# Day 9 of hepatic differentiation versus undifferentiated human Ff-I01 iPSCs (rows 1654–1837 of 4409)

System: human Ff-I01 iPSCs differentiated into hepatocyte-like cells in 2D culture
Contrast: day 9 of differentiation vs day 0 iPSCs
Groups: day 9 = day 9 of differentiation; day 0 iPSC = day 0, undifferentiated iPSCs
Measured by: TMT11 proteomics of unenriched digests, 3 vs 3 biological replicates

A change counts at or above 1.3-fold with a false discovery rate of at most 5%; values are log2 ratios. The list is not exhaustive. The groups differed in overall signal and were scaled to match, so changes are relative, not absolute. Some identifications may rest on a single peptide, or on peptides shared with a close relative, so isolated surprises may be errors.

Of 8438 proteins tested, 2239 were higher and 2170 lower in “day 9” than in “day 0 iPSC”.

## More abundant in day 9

| Symbol | Description | Log2 ratio | Same direction in | q |
| --- | --- | --- | --- | --- |
| TOP1 | DNA topoisomerase 1 | +1.3 | 3/3 | 0.002 |
| VIPR1 | Vasoactive intestinal polypeptide receptor 1 | +1.3 | 2/2 | 0.02 |
| JAGN1 | Protein jagunal homolog 1 | +1.3 | 3/3 | 0.0009 |
| ZBTB7B | Zinc finger and BTB domain-containing protein 7B | +1.3 | 3/3 | 0.007 |
| SLC30A1 | Proton-coupled zinc antiporter SLC30A1 | +1.3 | 3/3 | 0.001 |
| ERGIC2 | Endoplasmic reticulum-Golgi intermediate compartment protein 2 | +1.3 | 3/3 | 0.0008 |
| SCCPDH | Saccharopine dehydrogenase-like oxidoreductase | +1.3 | 3/3 | 0.0006 |
| LRRC3 | Leucine-rich repeat-containing protein 3 | +1.3 | 3/3 | 0.002 |
| CTSA | Lysosomal protective protein | +1.3 | 3/3 | 0.001 |
| SLC25A1 | Tricarboxylate transport protein, mitochondrial | +1.3 | 3/3 | 0.0008 |
| ADARB1 | Double-stranded RNA-specific editase 1 | +1.3 | 3/3 | 0.02 |
| HEXA | Beta-hexosaminidase subunit alpha | +1.3 | 3/3 | 0.003 |
| CSNK1G1 | Casein kinase I isoform gamma-1 | +1.3 | 3/3 | 0.001 |
| P4HB | Protein disulfide-isomerase | +1.3 | 3/3 | 0.0004 |
| NOTCH3 | Neurogenic locus notch homolog protein 3 | +1.3 | 3/3 | 0.0008 |
| LAMTOR3 | Ragulator complex protein LAMTOR3 | +1.3 | 3/3 | 0.0009 |
| LCORL | Ligand-dependent nuclear receptor corepressor-like protein | +1.3 | 2/2 | 0.02 |
| SLC9A1 | Sodium/hydrogen exchanger | +1.3 | 3/3 | 0.0006 |
| ZDHHC21 | Palmitoyltransferase ZDHHC21 | +1.3 | 2/2 | 0.02 |
| HERPUD1 | Homocysteine-responsive endoplasmic reticulum-resident ubiquitin-like domain member 1 protein | +1.3 | 3/3 | 0.005 |
| ERCC6 | DNA excision repair protein ERCC-6 | +1.3 | 3/3 | 0.001 |
| HOOK3 | Protein Hook homolog 3 | +1.3 | 3/3 | 0.0004 |
| POGLUT3 | Protein O-glucosyltransferase 3 | +1.3 | 3/3 | 0.002 |
| ALPK3 | Alpha-protein kinase 3 | +1.3 | 3/3 | 0.0007 |
| MYO6 | Myosin VI | +1.3 | 3/3 | 0.002 |
| DDOST | Dolichyl-diphosphooligosaccharide--protein glycosyltransferase 48 kDa subunit | +1.3 | 3/3 | 0.0004 |
| PLIN2 | Perilipin-2 | +1.3 | 3/3 | 0.003 |
| SLC26A2 | Sulfate transporter | +1.3 | 3/3 | 0.0009 |
| MIDEAS | Mitotic deacetylase-associated SANT domain protein | +1.3 | 3/3 | 0.0008 |
| SDF2 | Stromal cell-derived factor 2 | +1.3 | 3/3 | 0.0007 |
| PLEKHH3 | Pleckstrin homology domain-containing family H member 3 | +1.3 | 2/2 | 0.05 |
| SLC25A42 | Mitochondrial coenzyme A transporter SLC25A42 | +1.3 | 3/3 | 0.004 |
| SLC25A16 | Solute carrier family 25 member 16 | +1.3 | 3/3 | 0.005 |
| RP2 | Protein XRP2 | +1.3 | 3/3 | 0.0005 |
| ARMC5 | Armadillo repeat-containing protein 5 | +1.3 | 3/3 | 0.005 |
| CELF2 | CUGBP Elav-like family member 2 | +1.3 | 3/3 | 0.0004 |
| ATP2A2 | Sarcoplasmic/endoplasmic reticulum calcium ATPase 2 | +1.3 | 3/3 | 0.0005 |
| DHRS13 | Dehydrogenase/reductase SDR family member 13 | +1.3 | 3/3 | 0.001 |
| COMMD3 | COMM domain-containing protein 3 | +1.3 | 3/3 | 0.003 |
| TMEM245 | Transmembrane protein 245 | +1.3 | 3/3 | 0.0005 |
| FAM171A2 | Protein FAM171A2 | +1.3 | 3/3 | 0.0007 |
| CD99L2 | CD99 antigen-like protein 2 | +1.3 | 2/2 | 0.03 |
| CDK2AP1 | Cyclin-dependent kinase 2-associated protein 1 | +1.3 | 3/3 | 0.02 |
| NR2C2 | Nuclear receptor subfamily 2 group C member 2 | +1.3 | 2/2 | 0.01 |
| LAMP1 | Lysosome-associated membrane glycoprotein 1 | +1.3 | 3/3 | 0.001 |
| RBM4B | RNA-binding protein 4B | +1.3 | 2/2 | 0.03 |
| NMU | Neuromedin-U | +1.3 | 3/3 | 0.002 |
| CLCN5 | H(+)/Cl(-) exchange transporter 5 | +1.3 | 3/3 | 0.002 |
| ECI1 | Enoyl-CoA delta isomerase 1, mitochondrial | +1.3 | 3/3 | 0.0009 |
| MGAT1 | Alpha-1,3-mannosyl-glycoprotein 2-beta-N-acetylglucosaminyltransferase | +1.3 | 3/3 | 0.001 |
| PHF24 | PHD finger protein 24 | +1.3 | 3/3 | 0.009 |
| USP43 | Ubiquitin carboxyl-terminal hydrolase 43 | +1.3 | 3/3 | 0.003 |
| FYN | Tyrosine-protein kinase Fyn | +1.3 | 3/3 | 0.001 |
| VKORC1 | Vitamin K epoxide reductase complex subunit 1 | +1.3 | 3/3 | 0.0008 |
| ZBTB43 | Zinc finger and BTB domain-containing protein 43 | +1.3 | 3/3 | 0.003 |
| GRN | Progranulin | +1.3 | 3/3 | 0.0004 |
| EPB41L3 | Band 4.1-like protein 3 | +1.3 | 3/3 | 0.0004 |
| ABCA7 | Phospholipid-transporting ATPase ABCA7 | +1.3 | 3/3 | 0.007 |
| SQLE | Squalene monooxygenase | +1.3 | 3/3 | 0.0004 |
| TMX2 | Thioredoxin-related transmembrane protein 2 | +1.3 | 3/3 | 0.001 |
| BMPR2 | Bone morphogenetic protein receptor type-2 | +1.3 | 3/3 | 0.004 |
| AADAT | Kynurenine/alpha-aminoadipate aminotransferase, mitochondrial | +1.3 | 3/3 | 0.001 |
| PISD | Phosphatidylserine decarboxylase proenzyme, mitochondrial | +1.3 | 3/3 | 0.004 |
| GPC2 | Glypican-2 | +1.3 | 2/2 | 0.02 |
| CACNB4 | Voltage-dependent L-type calcium channel subunit beta-4 | +1.3 | 3/3 | 0.008 |
| BIN3 | Bridging integrator 3 | +1.3 | 3/3 | 0.003 |
| TADA2B | Transcriptional adapter 2-beta | +1.3 | 3/3 | 0.001 |
| USP30 | Ubiquitin carboxyl-terminal hydrolase | +1.3 | 3/3 | 0.005 |
| SMPD4 | Sphingomyelin phosphodiesterase 4 | +1.3 | 3/3 | 0.0008 |
| MAL2 | Protein MAL2 | +1.3 | 3/3 | 0.0009 |
| PTK2B | Protein-tyrosine kinase 2-beta | +1.3 | 3/3 | 0.008 |
| EPHA4 | Ephrin type-A receptor 4 | +1.3 | 3/3 | 0.001 |
| TMEM259 | Membralin | +1.3 | 3/3 | 0.002 |
| DDHD1 | Phospholipase DDHD1 | +1.3 | 3/3 | 0.005 |
| POMGNT2 | Protein O-linked-mannose beta-1,4-N-acetylglucosaminyltransferase 2 | +1.3 | 2/2 | 0.01 |
| ARL8B | ADP-ribosylation factor-like protein 8B | +1.3 | 3/3 | 0.0006 |
| SLFN5 | Schlafen family member 5 | +1.3 | 3/3 | 0.001 |
| CCNE1 | G1/S-specific cyclin-E1 | +1.3 | 2/2 | 0.02 |
| ZNF708 | Zinc finger protein 708 | +1.3 | 3/3 | 0.005 |
| DKFZp566H1924 | Neuroplastin | +1.3 | 3/3 | 0.0006 |
| LEMD3 | Inner nuclear membrane protein Man1 | +1.3 | 3/3 | 0.0004 |
| NENF | Neudesin | +1.3 | 3/3 | 0.0004 |
| ALDH5A1 | Succinate-semialdehyde dehydrogenase, mitochondrial | +1.3 | 3/3 | 0.002 |
| NOMO2 | BOS complex subunit NOMO2 | +1.3 | 3/3 | 0.0005 |
| ALG12 | Dol-P-Man:Man(7)GlcNAc(2)-PP-Dol alpha-1,6-mannosyltransferase | +1.3 | 3/3 | 0.005 |
| TUFT1 | Tuftelin | +1.3 | 3/3 | 0.001 |
| TIRAP | Toll/interleukin-1 receptor domain-containing adapter protein | +1.3 | 3/3 | 0.008 |
| LRCH4 | Leucine-rich repeat and calponin homology domain-containing protein 4 | +1.3 | 3/3 | 0.0007 |
| LAMA5 | Laminin subunit alpha-5 | +1.3 | 3/3 | 0.001 |
| CMC2 | COX assembly mitochondrial protein 2 homolog | +1.3 | 3/3 | 0.001 |
| ATP13A2 | Polyamine-transporting ATPase 13A2 | +1.3 | 3/3 | 0.01 |
| SLC38A7 | Sodium-coupled neutral amino acid transporter 7 | +1.3 | 3/3 | 0.003 |

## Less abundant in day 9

| Gene | Protein | Log2 ratio | Same direction in | q |
| --- | --- | --- | --- | --- |
| TOMM34 | Mitochondrial import receptor subunit TOM34 | -1.1 | 3/3 | 0.002 |
| MAD2L1 | Mitotic spindle assembly checkpoint protein MAD2A | -1.1 | 3/3 | 0.002 |
| METTL5 | Methyltransferase-like protein 5 | -1.1 | 3/3 | 0.005 |
| CCDC86 | Coiled-coil domain-containing protein 86 | -1.1 | 3/3 | 0.001 |
| RAB3GAP1 | Rab3 GTPase-activating protein catalytic subunit | -1.1 | 3/3 | 0.002 |
| MDH1 | Malate dehydrogenase, cytoplasmic | -1.1 | 3/3 | 0.005 |
| CTC1 | CST complex subunit CTC1 | -1.1 | 2/2 | 0.04 |
| CNN1 | Calponin-1 | -1.1 | 3/3 | 0.003 |
| KYAT3 | Kynurenine--oxoglutarate transaminase 3 | -1.1 | 3/3 | 0.0006 |
| MAP3K4 | Mitogen-activated protein kinase kinase kinase 4 | -1.1 | 3/3 | 0.004 |
| CAPRIN1 | Caprin-1 | -1.1 | 3/3 | 0.001 |
| PPM1A | Protein phosphatase 1A | -1.1 | 3/3 | 0.002 |
| CEP55 | Centrosomal protein of 55 kDa | -1.1 | 3/3 | 0.002 |
| PREPL | Prolyl endopeptidase-like | -1.1 | 3/3 | 0.001 |
| ANAPC1 | Anaphase-promoting complex subunit 1 | -1.1 | 3/3 | 0.001 |
| BIRC6 | Dual E2 ubiquitin-conjugating enzyme/E3 ubiquitin-protein ligase BIRC6 | -1.1 | 3/3 | 0.001 |
| FKBP4 | Peptidyl-prolyl cis-trans isomerase FKBP4 | -1.1 | 3/3 | 0.003 |
| CDC16 | Cell division cycle protein 16 homolog | -1.1 | 3/3 | 0.0009 |
| GLOD4 | Glyoxalase domain-containing protein 4 | -1.1 | 3/3 | 0.002 |
| COPS3 | COP9 signalosome complex subunit 3 | -1.1 | 3/3 | 0.002 |
| ARHGAP35 | Rho GTPase-activating protein 35 | -1.1 | 3/3 | 0.001 |
| AURKA | Aurora kinase A | -1.1 | 3/3 | 0.003 |
| MIF | Macrophage migration inhibitory factor | -1.1 | 3/3 | 0.006 |
| ID1 | DNA-binding protein inhibitor ID-1 | -1.1 | 3/3 | 0.005 |
| ITFG2 | Integrin-alpha FG-GAP repeat-containing protein 2 | -1.1 | 2/2 | 0.04 |
| GEMIN5 | Gem-associated protein 5 | -1.1 | 3/3 | 0.002 |
| N4BP1 | NEDD4-binding protein 1 | -1.1 | 3/3 | 0.002 |
| LZTFL1 | Leucine zipper transcription factor-like protein 1 | -1.1 | 3/3 | 0.002 |
| ACLY | ATP-citrate synthase | -1.1 | 3/3 | 0.004 |
| ARPIN | Arpin | -1.1 | 3/3 | 0.002 |
| ATG3 | Ubiquitin-like-conjugating enzyme ATG3 | -1.1 | 3/3 | 0.001 |
| CTU2 | Cytoplasmic tRNA 2-thiolation protein 2 | -1.1 | 3/3 | 0.002 |
| BZW2 | Basic leucine zipper and W2 domain-containing protein 2 | -1.1 | 3/3 | 0.002 |
| TMEM55A | Type 2 phosphatidylinositol 4,5-bisphosphate 4-phosphatase | -1.1 | 3/3 | 0.002 |
| BTF3 | Transcription factor BTF3 | -1.1 | 3/3 | 0.002 |
| PIK3R2 | Phosphatidylinositol 3-kinase regulatory subunit beta | -1.1 | 3/3 | 0.002 |
| SEPT6 | Septin-6 | -1.1 | 3/3 | 0.001 |
| OARD1 | O-acetyl-ADP-ribose deacetylase 1 | -1.1 | 3/3 | 0.0008 |
| METTL8 | Methyltransferase-like protein 8 | -1.1 | 2/2 | 0.01 |
| SPAST | Spastin | -1.1 | 3/3 | 0.007 |
| MMADHC | Methylmalonic aciduria and homocystinuria type D protein, mitochondrial | -1.1 | 3/3 | 0.02 |
| VARS | Valine--tRNA ligase | -1.1 | 3/3 | 0.002 |
| PTGES3 | Prostaglandin E synthase 3 | -1.1 | 3/3 | 0.002 |
| ZCCHC9 | Zinc finger CCHC domain-containing protein 9 | -1.1 | 2/2 | 0.03 |
| ARIH2 | E3 ubiquitin-protein ligase ARIH2 | -1.1 | 3/3 | 0.002 |
| SETD6 | N-lysine methyltransferase SETD6 | -1.1 | 2/2 | 0.03 |
| CIT | Citron Rho-interacting kinase | -1.1 | 3/3 | 0.002 |
| KIAA0930 | Uncharacterized protein KIAA0930 | -1.1 | 3/3 | 0.005 |
| UMPS | Uridine 5'-monophosphate synthase | -1.1 | 3/3 | 0.0009 |
| MEMO1 | Protein MEMO1 | -1.1 | 3/3 | 0.003 |
| NFYC | Nuclear transcription factor Y subunit gamma | -1.1 | 3/3 | 0.001 |
| WDR12 | Ribosome biogenesis protein WDR12 | -1.1 | 3/3 | 0.001 |
| ABI2 | Abl interactor 2 | -1.1 | 3/3 | 0.001 |
| PTK2 | Focal adhesion kinase 1 | -1.1 | 3/3 | 0.001 |
| HLA-A | HLA class I histocompatibility antigen, A alpha chain | -1.1 | 3/3 | 0.001 |
| RAD51D | DNA repair protein RAD51 homolog 4 | -1.1 | 3/3 | 0.01 |
| DIS3L2 | DIS3-like exonuclease 2 | -1.1 | 3/3 | 0.0008 |
| LSM14B | Protein LSM14 homolog B | -1.1 | 3/3 | 0.001 |
| HUWE1 | E3 ubiquitin-protein ligase HUWE1 | -1.1 | 3/3 | 0.002 |
| CHMP2A | Charged multivesicular body protein 2a | -1.1 | 3/3 | 0.001 |
| GCA | Grancalcin | -1.1 | 3/3 | 0.001 |
| POLE | DNA polymerase | -1.1 | 3/3 | 0.001 |
| ATXN7L3B | Ataxin-7-like protein 3B | -1.1 | 3/3 | 0.004 |
| ITGA2 | Integrin alpha-2 | -1.1 | 3/3 | 0.003 |
| RCBTB1 | RCC1 and BTB domain-containing protein 1 | -1.1 | 2/2 | 0.04 |
| CLTCL1 | Clathrin heavy chain 2 | -1.1 | 3/3 | 0.005 |
| MAT2B | Methionine adenosyltransferase 2 subunit beta | -1.1 | 3/3 | 0.001 |
| UBL7 | Ubiquitin-like protein 7 | -1.1 | 3/3 | 0.002 |
| ARAP1 | Arf-GAP with Rho-GAP domain, ANK repeat and PH domain-containing protein 1 | -1.1 | 3/3 | 0.002 |
| CDCA3 | Cell division cycle-associated protein 3 | -1.1 | 3/3 | 0.007 |
| CENPK | Centromere protein K | -1.1 | 3/3 | 0.002 |
| GNPNAT1 | Glucosamine 6-phosphate N-acetyltransferase | -1.1 | 3/3 | 0.002 |
| TSTD1 | Thiosulfate:glutathione sulfurtransferase | -1.1 | 3/3 | 0.001 |
| HSPH1 | Heat shock protein 105 kDa | -1.1 | 3/3 | 0.004 |
| NHLRC2 | NHL repeat-containing protein 2 | -1.1 | 3/3 | 0.002 |
| EIF4A1 | Eukaryotic initiation factor 4A-I | -1.1 | 3/3 | 0.002 |
| METTL21A | Protein N-lysine methyltransferase METTL21A | -1.1 | 3/3 | 0.008 |
| RIF1 | Telomere-associated protein RIF1 | -1.1 | 3/3 | 0.001 |
| SPAG7 | Sperm-associated antigen 7 | -1.1 | 3/3 | 0.004 |
| NAA10 | N-alpha-acetyltransferase 10 | -1.1 | 3/3 | 0.005 |
| PEX26 | Peroxisome assembly protein 26 | -1.1 | 3/3 | 0.006 |
| AHCYL1 | S-adenosylhomocysteine hydrolase-like protein 1 | -1.1 | 3/3 | 0.001 |
| FANCA | Fanconi anemia group A protein | -1.1 | 3/3 | 0.01 |
| SUGT1 | Protein SGT1 homolog | -1.1 | 3/3 | 0.002 |
| PANK2 | Pantothenate kinase 2, mitochondrial | -1.1 | 3/3 | 0.002 |
| HBS1L | HBS1-like protein | -1.1 | 3/3 | 0.002 |
| SPAG5 | Sperm-associated antigen 5 | -1.1 | 3/3 | 0.001 |
| STEAP2 | Metalloreductase STEAP2 | -1.1 | 3/3 | 0.005 |
| PDAP1 | 28 kDa heat- and acid-stable phosphoprotein | -1.1 | 3/3 | 0.005 |
| RANBP17 | Ran-binding protein 17 | -1.1 | 3/3 | 0.004 |
| KPTN | Kaptin | -1.1 | 2/2 | 0.01 |
| GK | Glycerol kinase | -1.1 | 3/3 | 0.004 |